Title: Mus musculus Strbp Spermatid perinuclear RNA-binding protein

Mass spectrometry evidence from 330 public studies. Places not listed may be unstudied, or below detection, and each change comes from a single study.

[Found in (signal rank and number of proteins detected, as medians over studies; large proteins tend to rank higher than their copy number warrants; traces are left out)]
• cortical neurons (Mus musculus with West Nile virus)  no. 490 of 4800 (1 study)
• hippocampal neurons  no. 710 of 8000 (1 study)
• muscle stem cells  no. 800 of 6900 (1 study)
• colon epithelium (Mus musculus with Citrobacter rodentium)  no. 770 of 6300 (1 study)
• spermatocytes  no. 870 of 7000 (1 study)
• neocortex  no. 860 of 5100 (1 study)
• marginal zone B cells  no. 860 of 4900 (1 study)
• splenic marginal zone B cells  no. 860 of 4900 (1 study)
• spleen B cells  no. 980 of 5900 (2 studies, 930 to 1000)
• bone marrow pro/pre-B cells  no. 940 of 4200 (1 study)
• cortical projection neurons  no. 570 of 1400 (1 study)
• B cells  no. 1200 of 6000 (3 studies, 380 to 1500)
• forebrain excitatory neurons  no. 1000 of 4700 (1 study)
• posterior presomitic mesoderm  no. 1300 of 7400 (1 study)
• IMG microglial cells  no. 1500 of 8100 (1 study)
• anterior presomitic mesoderm  no. 1400 of 7500 (1 study)
• neural retina  no. 1300 of 6200 (2 studies, 1200 to 1400)
• neural progenitor cells  no. 1100 of 4600 (2 studies, 1100 to 1200)
• retinal progenitor cells  no. 1200 of 4700 (1 study)
• cardiomyocytes  no. 510 of 910 (1 study)
• cortical neurons  no. 1200 of 5200 (8 studies, middle half 820 to 1700)
• activated B cells  no. 1600 of 7800 (2 studies)
• somites  no. 1600 of 7500 (1 study)
• lymph node T cells  no. 1600 of 7000 (1 study)
• NSC-34 cells  no. 1500 of 6300 (1 study)
• cortical cultures (Mus musculus with Human alphaherpesvirus 1)  no. 1200 of 4100 (1 study)
• head  no. 1500 of 5800 (1 study)
• Hoxb8 progenitor cells  no. 1400 of 4800 (1 study)
• neural stem cells  no. 1600 of 6000 (2 studies, 1000 to 2100)
• cortical cultures  no. 1300 of 4200 (1 study)
• embryo  no. 1600 of 5700 (1 study)
• blood progenitor cells  no. 1900 of 8300 (1 study)
• Th2 cells  no. 1800 of 7200 (2 studies, 1300 to 2200)
• spermatogonia  no. 1700 of 5900 (2 studies, 1500 to 1900)
• lung tumor  no. 1400 of 4400 (1 study)
• colon (Mus musculus with Citrobacter rodentium)  no. 1500 of 4700 (1 study)
• Th17 cells  no. 1700 of 6000 (1 study)
• colon epithelial cells  no. 1700 of 5800 (4 studies, 1200 to 2200)
• neuroblastoma tumor  no. 2000 of 8200 (2 studies, 1900 to 2200)
• primary neurons  no. 2200 of 9200 (1 study)
• tendon  no. 1100 of 2300 (1 study)
• round spermatids  no. 1800 of 6100 (2 studies, 990 to 2600)
• embryo head  no. 2000 of 7400 (1 study)
• Neuro-2a cells  no. 2000 of 6900 (3 studies, 1800 to 2000)
• Ba/F3 cells  no. 1700 of 5300 (2 studies, 1600 to 1900)
• retina  no. 1600 of 4500 (10 studies, middle half 1300 to 1900)
• testis  no. 2000 of 7200 (5 studies, 1000 to 2900)
• pancreatic cancer cells  no. 2000 of 7100 (1 study)
• thymus  no. 2200 of 7800 (3 studies, 1600 to 2500)
• inhibitory forebrain neurons  no. 1600 of 3800 (1 study)
• B16-F10 cells  no. 2200 of 7400 (1 study)
• gastruloids  no. 1800 of 5000 (1 study)
• cancer-associated fibroblasts  no. 1900 of 5500 (1 study)
• pre-B cells  no. 1400 of 3000 (2 studies, 1300 to 1500)
• MH22a cells  no. 2100 of 6300 (1 study)
• CGR8 cells  no. 2000 of 6000 (1 study)
• activated CD4+ T cells  no. 1800 of 4600 (2 studies, 1600 to 1900)
• small cell lung cancer cells  no. 2000 of 5700 (1 study)
• cerebellum  no. 2100 of 6000 (7 studies, 1400 to 3000)
• pluripotent stem cells  no. 2200 of 7000 (1 study)
• embryonic cerebral cortex  no. 2100 of 6200 (2 studies)
• embryonic stem cells  no. 1900 of 5200 (21 studies, middle half 1800 to 2600)
• brain endothelial cells  no. 2300 of 7200 (1 study)
• T cells  no. 2300 of 6800 (2 studies, 1800 to 2700)
• naive CD4+ T cells  no. 1800 of 3800 (3 studies, 1600 to 2100)
• colon  no. 2700 of 8800 (3 studies, 2000 to 3100)
• forebrain  no. 2500 of 7600 (1 study)
• preCFU-E bone marrow progenitors  no. 1900 of 4400 (1 study)
• cortical GFP-negative cells  no. 2000 of 4700 (1 study)
• hepatocytes  no. 2500 of 7100 (2 studies, 1900 to 3000)
• granulosa cells  no. 1700 of 3200 (1 study)
• thalamus  no. 2800 of 8800 (1 study)
• bone marrow  no. 2600 of 7600 (2 studies, 1800 to 3500)
• ovary  no. 2600 of 6900 (2 studies, 2500 to 2600)
• lung adenocarcinoma cells  no. 2300 of 5500 (1 study)
• prefrontal cortex  no. 2300 of 5600 (4 studies, 2100 to 2900)
• kidney medullary cells  no. 2000 of 4200 (1 study)
• preMegE bone marrow progenitors  no. 2100 of 4200 (1 study)
• hematopoietic progenitor cells  no. 2600 of 6600 (1 study)
• mini-oocytes  no. 2500 of 6000 (1 study)
• B16 cells  no. 2400 of 5600 (1 study)
• spleen  no. 2600 of 6600 (11 studies, middle half 2300 to 3300)
• cerebral cortex  no. 2600 of 6500 (10 studies, middle half 2200 to 2800)
• ML-1 cells  no. 2700 of 7000 (1 study)
• Hepa 1-6 cells  no. 2600 of 6100 (2 studies, 2200 to 2900)
• pancreatic cancer organoids  no. 2300 of 5100 (1 study)
• midbrain  no. 2300 of 5100 (1 study)
• intestinal organoids  no. 2400 of 5300 (2 studies, 2300 to 2600)
• BMA3.1A7 cells  no. 2500 of 5500 (1 study)
• embryonic fibroblasts  no. 2800 of 6800 (13 studies, middle half 2400 to 3400)
• C2C12 cells  no. 2900 of 7200 (1 study)
• small intestine  no. 2600 of 6000 (2 studies, 2200 to 3000)
• pancreatic islets  no. 3100 of 8400 (3 studies, 1700 to 3900)
• striatum  no. 2800 of 6500 (5 studies, 2200 to 5200)
• γδT17 cells  no. 2700 of 6100 (1 study)
• lung fibroblasts  no. 2900 of 7100 (1 study)
• intestine  no. 3100 of 7600 (3 studies, 2900 to 4800)
• distal colon  no. 2700 of 6000 (1 study)
• brain  no. 2800 of 6000 (24 studies, middle half 1800 to 3400)
• glomeruli  no. 3500 of 9700 (1 study)
• mIMCD-3 cells  no. 2500 of 5100 (2 studies, 1800 to 3200)
• glomerulus  no. 3100 of 7400 (2 studies, 1900 to 4300)
• AML12 cells  no. 2200 of 3700 (1 study)
• cortical astrocytes  no. 2900 of 6500 (1 study)
• induced regulatory T cells  no. 2200 of 3800 (1 study)
• proximal colon  no. 2800 of 5900 (1 study)
• spinal cord stem cell cultures  no. 2600 of 4900 (1 study)
• mixed forebrain culture  no. 2200 of 3300 (1 study)
• kidney  no. 3100 of 6600 (11 studies, middle half 2900 to 3400)
• MIN6 cells  no. 3500 of 8300 (1 study)
• blood myeloid cells  no. 3000 of 6000 (1 study)
• N9 microglia  no. 3100 of 6300 (1 study)
• CD4+ T cells  no. 3300 of 7100 (5 studies, 2000 to 3700)
• CD8+ T cells  no. 3200 of 6900 (9 studies, middle half 2200 to 3800)
• Y1 cells  no. 2300 of 3400 (1 study)
• ileum  no. 3100 of 6100 (1 study)
• hypothalamus  no. 3300 of 7100 (3 studies, 2300 to 4400)
• jejunum  no. 3500 of 7600 (2 studies, 3300 to 3700)
• NIH-3T3 cells  no. 3200 of 6200 (2 studies, 2100 to 4300)
• dentate gyrus granule cell layer  no. 2500 of 3700 (1 study)
• cortico-hippocampal neurons  no. 2600 of 4000 (1 study)
• dorsal root ganglion  no. 3900 of 8800 (2 studies, 3800 to 4000)
• LM3 cells  no. 3100 of 5800 (1 study)
• cytotoxic T cells  no. 3400 of 6600 (5 studies, 2200 to 3800)
• cortex  no. 3400 of 6700 (1 study)
• large intestine  no. 3600 of 7300 (1 study)
• natural killer cells  no. 2900 of 4600 (1 study)
• hippocampus  no. 3500 of 6600 (14 studies, middle half 2500 to 3700)
• AML cells  no. 3200 of 5600 (1 study)
• lineage-negative bone marrow cells  no. 2700 of 4000 (1 study)
• hepatoma cells  no. 4000 of 8600 (1 study)
• spinal cord neural stem cells  no. 3200 of 5400 (1 study)
• podocytes  no. 3800 of 7400 (1 study)
• bone marrow inflammatory monocytes  no. 3700 of 6700 (1 study)
• liver  no. 3700 of 6800 (19 studies, middle half 3200 to 4200)
• kidney tubules  no. 3400 of 5600 (1 study)
• stomach  no. 4100 of 7700 (2 studies, 3900 to 4300)
• Paneth cells  no. 3200 of 4600 (1 study)
• intestinal epithelial cells  no. 4000 of 7300 (1 study)
• small intestine epithelium  no. 3300 of 4900 (1 study)
• spinal cord  no. 4000 of 6900 (1 study)
• MutuDC cells  no. 3900 of 6400 (1 study)
• forearm bone  no. 3900 of 6400 (1 study)
• activated splenocytes  no. 3500 of 5000 (1 study)
• tenocytes  no. 3900 of 6200 (1 study)
• bEnd.3 cells  no. 3800 of 5600 (1 study)
• LLC cells  no. 3800 of 5500 (1 study)
• pelvis  no. 4100 of 6100 (1 study)
• J774A.1 cells  no. 4000 of 5900 (1 study)
• femur  no. 4100 of 6200 (1 study)
• microglia  no. 4800 of 8300 (2 studies, 3800 to 5800)
• BV-2 cells  no. 4200 of 6200 (3 studies, 3600 to 5100)
• cardiac outflow tract  no. 4200 of 6200 (1 study)
• fibroblasts  no. 5100 of 7900 (1 study)
• lung  no. 5400 of 9100 (2 studies, 4600 to 6200)
• pancreas  no. 5100 of 7900 (1 study)
• gonadal white adipocytes  no. 5100 of 7600 (1 study)
• brown adipose tissue  no. 5400 of 7900 (1 study)
• subcutaneous adipose tissue  no. 5700 of 8700 (1 study)
• visceral adipose tissue  no. 6000 of 8700 (1 study)

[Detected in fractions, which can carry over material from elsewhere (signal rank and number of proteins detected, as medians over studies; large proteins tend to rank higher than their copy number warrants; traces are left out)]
• forebrain excitatory neurons, nucleus  no. 80 of 2100 (1 study)
• brain, nucleus  no. 140 of 3100 (1 study)
• brain, pericentric heterochromatin  no. 150 of 2800 (1 study)
• leptotene/zygotene spermatocytes, chromatin  no. 260 of 1700 (1 study)
• testis, 80S ribosomes  no. 240 of 1300 (1 study)
• retina, membranes  no. 470 of 4200 (1 study)
• C2C12 cells, nucleus  no. 640 of 5800 (1 study)
• pluripotent stem cells, chromatin  no. 640 of 5600 (1 study)
• neocortex, polysomes  no. 420 of 2000 (1 study)
• pachytene/diplotene/diakinesis spermatocytes, chromatin  no. 500 of 2000 (1 study)
• retina outer nuclear layer, outer nuclear layer  no. 630 of 3200 (1 study)
• embryonic stem cells, chromatin  no. 670 of 3500 (5 studies, 460 to 1300)
• embryonic fibroblasts, chromatin gradient fraction 4  no. 500 of 1900 (1 study)
• epiblast stem cells, chromatin  no. 720 of 4000 (1 study)
• liver, nucleus  no. 600 of 2800 (1 study)
• embryonic stem cells, nucleus  no. 920 of 4900 (2 studies, 470 to 1400)
• embryonic stem cells, nuclear extract  no. 830 of 3800 (1 study)
• neocortex, 80S ribosomes  no. 650 of 2200 (1 study)
• early differentiated embryonic stem cells, chromatin  no. 1000 of 4200 (1 study)
• mesothelial cells, membranes  no. 1600 of 6000 (1 study)

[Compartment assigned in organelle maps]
• nucleus, non-chromatin (UniProt gives cytoplasm and cytoskeleton)  E14TG2a cells
• nucleus (UniProt gives cytoplasm and cytoskeleton)  liver

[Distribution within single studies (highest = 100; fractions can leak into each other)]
• brain 100, liver 61, kidney 55
• brain pericentric heterochromatin 100, brain nucleus 87, liver nucleus 15, liver pericentric heterochromatin 8
• brain 100, kidney 58, liver 52
• fractions of neural stem cells: nucleus 100, whole 41, cytosol 33
• cerebellum 100, frontal cortex 69, olfactory bulb 65, tectum 55, down to septum 40

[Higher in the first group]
• CD3/CD28 stimulation for 48 h vs not stimulated, Foxk1 knockout, in CD8+ T cells from wild-type mice: 1.8-fold (n=4)
• CYLD-deficient vs wild-type, day 4 of reprogramming, in mouse embryonic fibroblasts and early iPSC colonies during reprogramming with Yamanaka factors: 1.6-fold (n=3)
• Clpp knockout vs control, both with non-targeting siRNA, in immortalized mouse embryonic fibroblasts: 1.7-fold (n=3)
• 72 h of epiblast-like cell induction vs untreated, in mouse embryonic stem cells (E14TG2a) differentiated towards epiblast-like cells: 1.7-fold (n=4)
• 96 h vs 0 h, in mouse embryonic stem cell-derived gastruloids: 1.5-fold (n=3)
• 120 h vs 0 h, in mouse embryonic stem cell-derived gastruloids: 1.9-fold (n=3)
• 72 h vs 0 h, in mouse embryonic stem cell-derived gastruloids: 1.5-fold (n=3)
• sepsis-associated acute kidney injury vs sepsis without kidney injury, both 24 h after LPS, in kidney of adult male C57BL/6 mice: 1.6-fold (n=6)
• hepatocyte-specific Atg7 knockout vs control, in cytoplasmic fraction of livers from 3-month-old C57BL/6 mice: 3.8-fold
• hepatocyte Atg7 knockout with p62 S351A vs control, in cytoplasmic fraction of livers from 3-month-old C57BL/6 mice: 2.8-fold

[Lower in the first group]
• LPS + IL-4 stimulation vs naive, in primary B cells from mouse lymph nodes, activated in culture: 1.7-fold (n=3)
• LPS and IL-4 (24 h) vs naive, in CD19+ B cells sorted from lymph nodes of adult C57BL/6 mice: 1.5-fold (n=3)
• anti-CD40 + IL-4 (40 h) vs naive, in B cells purified from lymph nodes of adult C57BL/6 mice: 1.5-fold (n=3)
• 4 weeks vs 1 week of age, in brain of C57BL/6J mice: 2.2-fold (n=9)
• wild-type C. rodentium-attached cells (6 dpi) vs uninfected, in EpCAM+ colonic epithelial cells sorted from distal colon of C57BL/6 mice: 1.5-fold (n=3)
• CRM12 C. rodentium-attached cells (6 dpi) vs uninfected, in EpCAM+ colonic epithelial cells sorted from distal colon of C57BL/6 mice: 1.6-fold (n=3)
• Elp3 knockout vs control, both with 50 nM rapamycin, in mouse EPP2 pancreatic cancer cells with doxycycline-induced Cas9: 1.5-fold (n=5)
• day 4 neutrophils vs day 0 progenitors, control cells, in neutrophils differentiated from mouse Hoxb8 cells for 4 days vs mouse Hoxb8 cell-derived progenitors, before differentiation: 13-fold (n=3)
• differentiated enterocyte-like state (Wnt inhibition with IWP-2) vs crypt-like state (Wnt stimulation with CHIR99021), in mini-gut organoids grown from mouse Lgr5+ intestinal stem cells in Matrigel: 1.9-fold (n=3)
• differentiated (Wnt inhibition, IWP-2) vs crypt-like (Wnt stimulation, CHIR99021), in mini-gut organoids grown in Matrigel from mouse Lgr5+ intestinal stem cells: 1.9-fold (n=3)
• 4 weeks vs 1 week of age, in kidney of C57BL/6J mice: 1.6-fold (n=10)
• postnatal day 15 vs day 10, in oocytes isolated from mouse ovaries: 3.3-fold (n=6)
• postnatal day 21 vs day 15, in oocytes isolated from mouse ovaries: 3.3-fold (n=6)
• beta-cell Vps41 knockout vs floxed control, in pancreatic islets of female mice: 2.1-fold (n=3)
• Stra8-Cre Rnu11 (U11 snRNA) knockout vs control, in testes of postnatal day 14 mice: 1.7-fold (n=3)

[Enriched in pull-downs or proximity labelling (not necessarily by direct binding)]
• UV cross-linked vs non-cross-linked, wild type, in RNA-bound peptides from brain cells of 12-week-old wild-type and R6/2 Huntington's disease model mice: 11-fold (n=5)
• anti-Menin pull-down vs control IgG pull-down, in cerebral cortex of E18.5 mouse embryos: 9.2-fold (n=2)
• Klf2 pull-down vs control pull-down, in nuclear extracts of mouse embryonic stem cells incubated with beads: 3.8-fold (n=2, technical repeats)
• mTurbo-RBM7 (10 min biotin) vs untagged cells (10 min biotin), in streptavidin pull-downs from mouse embryonic stem cells: quantified only in RBM7 10 min (n=3)
• hnRNP R antibody pull-down vs control IgG, in anti-hnRNP R immunoprecipitates from cultured mouse embryonic spinal motoneurons: quantified only in hnRNP R IP (n=3)
• wild-type SFPQ pull-down vs empty vector, in co-immunoprecipitations from mouse N2A cells expressing HA-tagged human SFPQ variants or empty vector: 3.4-fold (n=4)
• altSFPQ pull-down vs empty vector, in co-immunoprecipitations from mouse N2A cells expressing HA-tagged human SFPQ variants or empty vector: 3.6-fold (n=4)
• NLS-truncated SFPQ pull-down vs empty vector, in co-immunoprecipitations from mouse N2A cells expressing HA-tagged human SFPQ variants or empty vector: 3.1-fold (n=4)
• wild-type SFPQ pull-down vs empty vector, both under oxidative stress, in co-immunoprecipitations from mouse N2A cells expressing HA-tagged human SFPQ variants or empty vector: 3.1-fold (n=4); this study has 2 more such comparisons
• MCM2-TurboID pull-down vs control, in streptavidin pull-downs of biotinylated proteins from S-phase synchronized mouse NIH3T3 cells: quantified only in MCM2 (n=2)
• POLE3-TurboID pull-down vs control, in streptavidin pull-downs of biotinylated proteins from S-phase synchronized mouse NIH3T3 cells: quantified only in POLE3 (n=2)
• POLE4-TurboID pull-down vs control, in streptavidin pull-downs of biotinylated proteins from S-phase synchronized mouse NIH3T3 cells: quantified only in POLE4 (n=2)
• Biotin-pd7SK pull-down vs scrambled Biotin-scr control, in streptavidin pull-downs with biotinylated RNA oligonucleotides from lysate of mouse NSC-34 cells: 6.6-fold (n=3)
• poly(A:U) vs poly(U), in nucleic acid affinity pull-downs from lysates of mouse RAW 264.7 macrophages: 540-fold (n=4)

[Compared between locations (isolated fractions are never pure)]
• isolated brain endothelial cells vs full brain tissue, in Mus musculus: 3.7-fold lower (n=4)
• cTECs vs mTECs, in Mus musculus: 1.3-fold lower (n=3)
• kidney vs brain, in Mus musculus: 1.8-fold lower (n=2)
• liver vs brain, in Mus musculus: 1.7-fold lower (n=2)
• liver vs brain, in Mus musculus: 1.9-fold lower (n=2)
• nucleus vs whole cell input, in mouse neural stem cells: 2.4-fold higher (n=4)
• nucleus vs cytosol, in mouse neural stem cells: 2.9-fold higher (n=4)
• pDC vs cDC1, in Mus musculus: 1.5-fold lower (n=4)
• outer nuclear layer vs photoreceptor segments, in control mice, in Mus musculus: 7.2-fold higher (n=6)

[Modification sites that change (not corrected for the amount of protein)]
• S466 phosphorylation (Q91WM1): 72 h of epiblast-like cell induction vs untreated, in mouse embryonic stem cells (E14TG2a) differentiated towards epiblast-like cells: 1.9-fold higher (n=4)
• S470 phosphorylation (Q91WM1): Ybx1 shRNA knockdown vs non-targeting shRNA, in mouse Ba/F3 pro-B cells expressing JAK2 V617F: 1.8-fold higher (n=4)
• S470 phosphorylation (Q91WM1): pilocarpine-induced status epilepticus vs mock treatment, both 24 h after, diazepam given to both, in hippocampus of adult male C57BL/6N mice: 1.3-fold lower (n=4)